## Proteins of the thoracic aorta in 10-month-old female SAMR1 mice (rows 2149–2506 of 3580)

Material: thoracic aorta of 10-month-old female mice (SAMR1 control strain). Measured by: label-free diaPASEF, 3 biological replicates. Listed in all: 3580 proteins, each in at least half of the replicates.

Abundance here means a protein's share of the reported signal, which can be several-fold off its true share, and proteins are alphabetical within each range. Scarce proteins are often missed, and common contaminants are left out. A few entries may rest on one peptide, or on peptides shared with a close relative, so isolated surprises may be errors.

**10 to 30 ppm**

| Gene | Protein |
| --- | --- |
| Afg2b | ATPase family gene 2 protein homolog B |
| Ano6 | Anoctamin-6 |
| Ap3d1 | AP-3 complex subunit delta-1 |
| Arpc1a | Actin-related protein 2/3 complex subunit 1A |
| Atp6v1e1 | V-type proton ATPase subunit E 1 |
| Bag6 | Large proline-rich protein BAG6 |
| Bpnt1 | 3'(2'),5'-bisphosphate nucleotidase 1 |
| Brk1 | Protein BRICK1 |
| Cbx3 | Chromobox protein homolog 3 |
| Cct6b | T-complex protein 1 subunit zeta-2 |
| Cd109 | CD109 antigen |
| Cdc37 | Hsp90 co-chaperone Cdc37 |
| Cdc42ep4 | Cdc42 effector protein 4 |
| Cds2 | Phosphatidate cytidylyltransferase 2 |
| Cdv3 | Protein CDV3 |
| Chmp2b | Charged multivesicular body protein 2b |
| Chmp4c | Charged multivesicular body protein 4c |
| Clns1a | Methylosome subunit pICln |
| Cmpk2 | UMP-CMP kinase 2, mitochondrial |
| Coro1a | Coronin-1A |
| Cpn1 | Carboxypeptidase N catalytic chain |
| Cpt1a | Carnitine O-palmitoyltransferase 1, liver isoform |
| Ctbp1 | C-terminal-binding protein 1 |
| Ctnnb1 | Catenin beta-1 |
| Cuedc1 | CUE domain-containing protein 1 |
| Cyp2d11 | Cytochrome P450 2D11 |
| Cyth3 | Cytohesin-3 |
| Czib | CXXC motif containing zinc binding protein |
| Dnajb11 | DnaJ homolog subfamily B member 11 |
| Dock7 | Dedicator of cytokinesis protein 7 |
| Dpp4 | Dipeptidyl peptidase 4 |
| Dst | Dystonin |
| Edc4 | Enhancer of mRNA-decapping protein 4 |
| Ehbp1l1 | EH domain-binding protein 1-like protein 1 |
| Eif4e | Eukaryotic translation initiation factor 4E |
| Emc1 | ER membrane protein complex subunit 1 |
| Emc2 | ER membrane protein complex subunit 2 |
| Emc8 | ER membrane protein complex subunit 8 |
| Enpp4 | Bis(5'-adenosyl)-triphosphatase enpp4 |
| Eps15 | Epidermal growth factor receptor substrate 15 |
| Esam | Endothelial cell-selective adhesion molecule |
| Esrp2 | Epithelial splicing regulatory protein 2 |
| Eva1b | Protein eva-1 homolog B |
| F10 | Coagulation factor X |
| Fam162a | Protein FAM162A |
| Fam234a | Protein FAM234A |
| Fnbp1 | Formin-binding protein 1 |
| Fxr1 | RNA-binding protein FXR1 |
| Gapvd1 | GTPase-activating protein and VPS9 domain-containing protein 1 |
| Gfm1 | Elongation factor G, mitochondrial |
| Gmppa | Mannose-1-phosphate guanylyltransferase regulatory subunit alpha |
| Gmpr | GMP reductase 1 |
| Gpt | Alanine aminotransferase 1 |
| Hnrnph2 | Heterogeneous nuclear ribonucleoprotein H2 |
| Hs1bp3 | HCLS1-binding protein 3 |
| Hspa12a | Heat shock 70 kDa protein 12A |
| Icam2 | Intercellular adhesion molecule 2 |
| Ifi35 | Interferon-induced 35 kDa protein homolog |
| Itga9 | Integrin alpha-9 |
| Itih5 | Inter-alpha-trypsin inhibitor heavy chain H5 |
| Itpa | Inosine triphosphate pyrophosphatase |
| Itsn1 | Intersectin-1 |
| Lancl2 | LanC-like protein 2 |
| Lrrc57 | Leucine-rich repeat-containing protein 57 |
| Mapkapk2 | MAP kinase-activated protein kinase 2 |
| Mboat7 | Membrane-bound acylglycerophosphatidylinositol O-acyltransferase MBOAT7 |
| Mmab | Corrinoid adenosyltransferase MMAB |
| Mmrn2 | Multimerin-2 |
| Mri1 | Methylthioribose-1-phosphate isomerase |
| Mrpl37 | Large ribosomal subunit protein mL37 |
| Mt-Cyb | Cytochrome b |
| Mtco1 | Cytochrome c oxidase subunit 1 |
| Mtfp1 | Mitochondrial fission process protein 1 |
| Myh3 | Myosin-3 |
| Myl2 | Myosin regulatory light chain 2, ventricular/cardiac muscle isoform |
| Myo1e | Unconventional myosin-Ie |
| Ndufaf2 | NADH dehydrogenase [ubiquinone] 1 alpha subcomplex assembly factor 2 |
| Nmt1 | Glycylpeptide N-tetradecanoyltransferase 1 |
| Nop56 | Nucleolar protein 56 |
| Nt5c3b | 7-methylguanosine phosphate-specific 5'-nucleotidase |
| Opa3 | Optic atrophy 3 protein homolog |
| Pcp4l1 | Purkinje cell protein 4-like protein 1 |
| Pdcl3 | Phosducin-like protein 3 |
| Pepd | Xaa-Pro dipeptidase |
| Pid1 | PTB-containing, cubilin and LRP1-interacting protein |
| Pld3 | 5'-3' exonuclease PLD3 |
| Pon2 | Serum paraoxonase/arylesterase 2 |
| Ppfibp1 | Liprin-beta-1 |
| Ppp4c | Serine/threonine-protein phosphatase 4 catalytic subunit |
| Psmd12 | 26S proteasome non-ATPase regulatory subunit 12 |
| Puf60 | Poly(U)-binding-splicing factor PUF60 |
| Qsox1 | Sulfhydryl oxidase 1 |
| Rab21 | Ras-related protein Rab-21 |
| Rab6a | Ras-related protein Rab-6A |
| Rab8b | Ras-related protein Rab-8B |
| Ranbp2 | E3 SUMO-protein ligase RanBP2 |
| Rbms3/Rbms1 | RNA-binding motif, single-stranded-interacting protein 3 |
| Rp2 | Protein XRP2 |
| Rprd1b | Regulation of nuclear pre-mRNA domain-containing protein 1B |
| Rps24 | Small ribosomal subunit protein eS24 |
| Rraga | Ras-related GTP-binding protein A |
| Rragc | Ras-related GTP-binding protein C |
| Sdr39u1 | Epimerase family protein SDR39U1 |
| Serhl | Serine hydrolase-like protein |
| Sgta | Small glutamine-rich tetratricopeptide repeat-containing protein alpha |
| Slc43a1 | Large neutral amino acids transporter small subunit 3 |
| Spcs3 | Signal peptidase complex subunit 3 |
| Srsf5 | Serine/arginine-rich splicing factor 5 |
| Stk24 | Serine/threonine-protein kinase 24 |
| Swap70 | Switch-associated protein 70 |
| Synj2bp | Synaptojanin-2-binding protein |
| Timm8b | Mitochondrial import inner membrane translocase subunit Tim8 B |
| Tjp2 | Tight junction protein 2 |
| Tln2 | Talin-2 |
| Tm4sf1 | Transmembrane 4 L6 family member 1 |
| Tmlhe | Trimethyllysine dioxygenase, mitochondrial |
| Tnpo1 | Transportin-1 |
| Tns3 | Tensin-3 |
| Top1 | DNA topoisomerase 1 |
| Tpp2 | Tripeptidyl-peptidase 2 |
| Ttn | Titin |
| Txn2 | Thioredoxin, mitochondrial |
| Ufc1 | Ubiquitin-fold modifier-conjugating enzyme 1 |
| Ufl1 | E3 UFM1-protein ligase 1 |
| Ugdh | UDP-glucose 6-dehydrogenase |
| Usp9x | Ubiquitin carboxyl-terminal hydrolase 9X |
| Vps28 | Vacuolar protein sorting-associated protein 28 homolog |
| Vps36 | Vacuolar protein-sorting-associated protein 36 |
| Yipf4 | Protein YIPF4 |

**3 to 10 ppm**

| Gene | Protein name |
| --- | --- |
| Abcd3 | ATP-binding cassette sub-family D member 3 |
| Abce1 | ATP-binding cassette sub-family E member 1 |
| Abhd16a | Phosphatidylserine lipase ABHD16A |
| Abhd5 | 1-acylglycerol-3-phosphate O-acyltransferase ABHD5 |
| Abr | Active breakpoint cluster region-related protein |
| Acacb | Acetyl-CoA carboxylase 2 |
| Acin1 | Apoptotic chromatin condensation inducer in the nucleus |
| Acsf3 | Malonate--CoA ligase ACSF3, mitochondrial |
| Acsm5 | Acyl-coenzyme A synthetase ACSM5, mitochondrial |
| Acss3 | Acyl-CoA synthetase short-chain family member 3, mitochondrial |
| Adam10 | Disintegrin and metalloproteinase domain-containing protein 10 |
| Adam17 | Disintegrin and metalloproteinase domain-containing protein 17 |
| Ahsp | Alpha-hemoglobin-stabilizing protein |
| Akr1b7 | Aldo-keto reductase family 1 member B7 |
| Ampd1 | AMP deaminase 1 |
| Amy2a5 | Pancreatic alpha-amylase 2a5 |
| Anks1a | Ankyrin repeat and SAM domain-containing protein 1A |
| Ano10 | Anoctamin-10 |
| Ap2s1 | AP-2 complex subunit sigma |
| Apcs | Serum amyloid P-component |
| Apod | Apolipoprotein D |
| Arg1 | Arginase-1 |
| Arl2 | ADP-ribosylation factor-like protein 2 |
| Art3 | Ecto-ADP-ribosyltransferase 3 |
| Atg3 | Ubiquitin-like-conjugating enzyme ATG3 |
| Atpaf1 | ATP synthase mitochondrial F1 complex assembly factor 1 |
| Bag1 | BAG family molecular chaperone regulator 1 |
| Bag2 | BAG family molecular chaperone regulator 2 |
| Bhmt | Betaine--homocysteine S-methyltransferase 1 |
| Bin1 | Myc box-dependent-interacting protein 1 |
| Bub3 | Mitotic checkpoint protein BUB3 |
| C1qa | Complement C1q subcomponent subunit A |
| C1qc | Complement C1q subcomponent subunit C |
| Ca5b | Carbonic anhydrase 5B, mitochondrial |
| Cacybp | Calcyclin-binding protein |
| Calcrl | Calcitonin gene-related peptide type 1 receptor |
| Card19 | Caspase recruitment domain-containing protein 19 |
| Casq1 | Calsequestrin-1 |
| Cbx1 | Chromobox protein homolog 1 |
| Ccar1 | Cell division cycle and apoptosis regulator protein 1 |
| Ccdc47 | PAT complex subunit CCDC47 |
| Ccny | Cyclin-Y |
| Cd151 | CD151 antigen |
| Cd44 | CD44 antigen |
| Chd4 | Chromodomain-helicase-DNA-binding protein 4 |
| Clasp2 | CLIP-associating protein 2 |
| Clpb | Mitochondrial disaggregase |
| Cluh | Clustered mitochondria protein homolog |
| Cnp | 2',3'-cyclic-nucleotide 3'-phosphodiesterase |
| Cobll1 | Cordon-bleu protein-like 1 |
| Cops8 | COP9 signalosome complex subunit 8 |
| Cox6a1 | Cytochrome c oxidase subunit 6A1, mitochondrial |
| Csk | Tyrosine-protein kinase CSK |
| Csnk2a1 | Casein kinase II subunit alpha |
| Cyp2e1 | Cytochrome P450 2E1 |
| Cyrib | CYFIP-related Rac1 interactor B |
| Dcps | m7GpppX diphosphatase |
| Ddhd2 | Triacylglycerol hydrolase DDHD2 |
| Ddx19a | ATP-dependent RNA helicase DDX19A |
| Ddx42 | ATP-dependent RNA helicase DDX42 |
| Dhodh | Dihydroorotate dehydrogenase (quinone), mitochondrial |
| Diaph2 | Protein diaphanous homolog 2 |
| Dnajc11 | DnaJ homolog subfamily C member 11 |
| Dnm1 | Dynamin-1 |
| Dock11 | Dedicator of cytokinesis protein 11 |
| Drap1 | Dr1-associated corepressor |
| Drg1 | Developmentally-regulated GTP-binding protein 1 |
| Dsp | Desmoplakin |
| Dtymk | Thymidylate kinase |
| Echdc2 | Enoyl-CoA hydratase domain-containing protein 2, mitochondrial |
| Eef1e1 | Eukaryotic translation elongation factor 1 epsilon-1 |
| Efr3a | Protein EFR3 homolog A |
| Eif2s3x | Eukaryotic translation initiation factor 2 subunit 3, X-linked |
| Eif3h | Eukaryotic translation initiation factor 3 subunit H |
| Eif4a3 | Eukaryotic initiation factor 4A-III |
| Emb | Embigin |
| Epn1 | Epsin-1 |
| Ermp1 | Endoplasmic reticulum metallopeptidase 1 |
| Etfrf1 | Electron transfer flavoprotein regulatory factor 1 |
| Exoc1 | Exocyst complex component 1 |
| F3 | Tissue factor |
| FAM120A | Constitutive coactivator of PPAR-gamma-like protein 1 |
| Fam98b | Protein FAM98B |
| Fdps | Farnesyl pyrophosphate synthase |
| Fgf1 | Fibroblast growth factor 1 |
| Fgf2 | Fibroblast growth factor 2 |
| Frzb | Secreted frizzled-related protein 3 |
| Fstl1 | Follistatin-related protein 1 |
| Fut11 | GDP-fucose protein O-fucosyltransferase 4 |
| Fyco1 | FYVE and coiled-coil domain-containing protein 1 |
| Gaa | Lysosomal alpha-glucosidase |
| Galnt2 | Polypeptide N-acetylgalactosaminyltransferase 2 |
| Gar1 | H/ACA ribonucleoprotein complex subunit 1 |
| Gatd1 | Glutamine amidotransferase-like class 1 domain-containing protein 1 |
| Glipr2 | Golgi-associated plant pathogenesis-related protein 1 |
| Gmps | GMP synthase [glutamine-hydrolyzing] |
| Gng2 | Guanine nucleotide-binding protein G(I)/G(S)/G(O) subunit gamma-2 |
| Gnpda1 | Glucosamine-6-phosphate deaminase 1 |
| Gp1ba | Platelet glycoprotein Ib alpha chain |
| Gtf2i | General transcription factor II-I |
| Gypa | Glycophorin-A |
| H2-Ab1 | H-2 class II histocompatibility antigen, A-Q beta chain |
| Hcfc1 | Host cell factor 1 |
| Hnrnpdl | Heterogeneous nuclear ribonucleoprotein D-like |
| Hnrnpul1 | Heterogeneous nuclear ribonucleoprotein U-like protein 1 |
| Hycc1/Hycc2 | Hyccin |
| Inpp5k | Inositol polyphosphate 5-phosphatase K |
| Kcnma1 | Calcium-activated potassium channel subunit alpha-1 |
| Kdsr | 3-ketodihydrosphingosine reductase |
| Klc2 | Kinesin light chain 2 |
| Lars2 | Probable leucine--tRNA ligase, mitochondrial |
| Lcat | Phosphatidylcholine-sterol acyltransferase |
| Lgals8 | Galectin-8 |
| Lpl | Lipoprotein lipase |
| Lztfl1 | Leucine zipper transcription factor-like protein 1 |
| Maip1 | m-AAA protease-interacting protein 1, mitochondrial |
| Manf | Mesencephalic astrocyte-derived neurotrophic factor |
| Map6 | Microtubule-associated protein 6 |
| Mapk14 | Mitogen-activated protein kinase 14 |
| Mapk9 | Mitogen-activated protein kinase 9 |
| Mfn2 | Mitofusin-2 |
| Mmaa | Methylmalonic aciduria type A homolog, mitochondrial |
| Mmp17 | Matrix metalloproteinase-17 |
| Mrpl13 | Large ribosomal subunit protein uL13m |
| Mrpl19 | Large ribosomal subunit protein bL19m |
| Mrpl39 | Large ribosomal subunit protein mL39 |
| Mrpl45 | Large ribosomal subunit protein mL45 |
| Msi2 | RNA-binding protein Musashi homolog 2 |
| Mtnd5 | NADH-ubiquinone oxidoreductase chain 5 |
| Myh1 | Myosin-1 |
| Naprt | Nicotinate phosphoribosyltransferase |
| Ndufaf1 | Complex I intermediate-associated protein 30, mitochondrial |
| Ndufaf4 | NADH dehydrogenase [ubiquinone] 1 alpha subcomplex assembly factor 4 |
| Ndufb1 | NADH dehydrogenase [ubiquinone] 1 beta subcomplex subunit 1 |
| Nploc4 | Nuclear protein localization protein 4 homolog |
| Ntn1 | Netrin-1 |
| Nudt3 | Diphosphoinositol polyphosphate phosphohydrolase 1 |
| Pacsin3 | Protein kinase C and casein kinase II substrate protein 3 |
| Pam | Peptidyl-glycine alpha-amidating monooxygenase |
| Parp3 | Protein mono-ADP-ribosyltransferase PARP3 |
| Pcnp | PEST proteolytic signal-containing nuclear protein |
| Pdcd4 | Programmed cell death protein 4 |
| Pglyrp2 | N-acetylmuramoyl-L-alanine amidase |
| Phldb1 | Pleckstrin homology-like domain family B member 1 |
| Pi4ka | Phosphatidylinositol 4-kinase alpha |
| Pin4 | Peptidyl-prolyl cis-trans isomerase NIMA-interacting 4 |
| Pitpnb | Phosphatidylinositol transfer protein beta isoform |
| Pla2g4a | Cytosolic phospholipase A2 |
| Pm20d1 | N-fatty-acyl-amino acid synthase/hydrolase PM20D1 |
| Pofut2 | GDP-fucose protein O-fucosyltransferase 2 |
| Poglut1 | Protein O-glucosyltransferase 1 |
| Polr2h | DNA-directed RNA polymerases I, II, and III subunit RPABC3 |
| Ppcs | Phosphopantothenate--cysteine ligase |
| Ppm1f | Protein phosphatase 1F |
| Ppp1r21 | Protein phosphatase 1 regulatory subunit 21 |
| Ppp2r5c | Serine/threonine-protein phosphatase 2A 56 kDa regulatory subunit gamma isoform |
| Prkab1 | 5'-AMP-activated protein kinase subunit beta-1 |
| Prkcd | Protein kinase C delta type |
| Prorsd1 | Prolyl-tRNA synthetase associated domain-containing protein 1 |
| Prpf8 | Pre-mRNA-processing-splicing factor 8 |
| Prpsap2 | Phosphoribosyl pyrophosphate synthase-associated protein 2 |
| Prrc1 | Protein PRRC1 |
| Prune1 | Exopolyphosphatase PRUNE1 |
| Ptgr1 | Prostaglandin reductase 1 |
| Ptk2 | Focal adhesion kinase 1 |
| Ptpn23 | Tyrosine-protein phosphatase non-receptor type 23 |
| Purb | Transcriptional regulator protein Pur-beta |
| Pycr2 | Pyrroline-5-carboxylate reductase 2 |
| Rab13 | Ras-related protein Rab-13 |
| Rab23 | Ras-related protein Rab-23 |
| Rab27b | Ras-related protein Rab-27B |
| Rab9a | Ras-related protein Rab-9A |
| Raly | RNA-binding protein Raly |
| Rap1gds1 | Rap1 GTPase-GDP dissociation stimulator 1 |
| Rap2a | Ras-related protein Rap-2a |
| Rbm14 | RNA-binding protein 14 |
| Rbm25 | RNA-binding protein 25 |
| Rbpms2 | RNA-binding protein with multiple splicing 2 |
| Reck | Reversion-inducing cysteine-rich protein with Kazal motifs |
| RtcA | RNA 3'-terminal phosphate cyclase |
| S100a1 | Protein S100-A1 |
| S100a16 | Protein S100-A16 |
| Sae1 | SUMO-activating enzyme subunit 1 |
| Scarb2 | Lysosome membrane protein 2 |
| Scfd1 | Sec1 family domain-containing protein 1 |
| Scgb1a1 | Uteroglobin |
| Selenoo | Protein adenylyltransferase SelO, mitochondrial |
| Selenot | Thioredoxin reductase-like selenoprotein T |
| Septin5 | Septin-5 |
| Serpina10 | Protein Z-dependent protease inhibitor |
| Sfxn5 | Sideroflexin-5 |
| Sh3pxd2b | SH3 and PX domain-containing protein 2B |
| Slc1a5 | Neutral amino acid transporter B(0) |
| Slc25a19 | Mitochondrial thiamine pyrophosphate carrier |
| Smad2/Smad3/Smad9 | Mothers against decapentaplegic homolog 2 |
| Smc3 | Structural maintenance of chromosomes protein 3 |
| Snrpb/Snrpn | Small nuclear ribonucleoprotein-associated protein B |
| Sost | Sclerostin |
| Sparc | SPARC |
| Specc1l | Cytospin-A |
| Srp54 | Signal recognition particle subunit SRP54 |
| Srprb | Signal recognition particle receptor subunit beta |
| Ssrp1 | FACT complex subunit SSRP1 |
| Stat1 | Signal transducer and activator of transcription 1 |
| Supv3l1 | ATP-dependent RNA helicase SUPV3L1, mitochondrial |
| Taok3 | Serine/threonine-protein kinase TAO3 |
| Tcerg1 | Transcription elongation regulator 1 |
| Tgoln1/Tgoln2 | Trans-Golgi network integral membrane protein 1 |
| Thoc1 | THO complex subunit 1 |
| Thrap3 | Thyroid hormone receptor-associated protein 3 |
| Timm21 | Mitochondrial import inner membrane translocase subunit Tim21 |
| Timm29 | Mitochondrial import inner membrane translocase subunit Tim29 |
| Tm9sf3 | Transmembrane 9 superfamily member 3 |
| Tmx2 | Thioredoxin-related transmembrane protein 2 |
| Tnnc2 | Troponin C, skeletal muscle |
| Tollip | Toll-interacting protein |
| Tomm34 | Mitochondrial import receptor subunit TOM34 |
| Top2b | DNA topoisomerase 2-beta |
| Ubl4a | Ubiquitin-like protein 4A |
| Ubr4 | E3 ubiquitin-protein ligase UBR4 |
| Uchl5 | Ubiquitin carboxyl-terminal hydrolase isozyme L5 |
| Uck1 | Uridine-cytidine kinase 1 |
| Ugt1a6 | UDP-glucuronosyltransferase 1A6 |
| Uqcc2 | Ubiquinol-cytochrome c reductase complex assembly factor 2 |
| Usp15 | Ubiquitin carboxyl-terminal hydrolase 15 |
| Vta1 | Vacuolar protein sorting-associated protein VTA1 homolog |
| Vwa1 | von Willebrand factor A domain-containing protein 1 |
| Xirp2 | Xin actin-binding repeat-containing protein 2 |
| Zmpste24 | CAAX prenyl protease 1 homolog |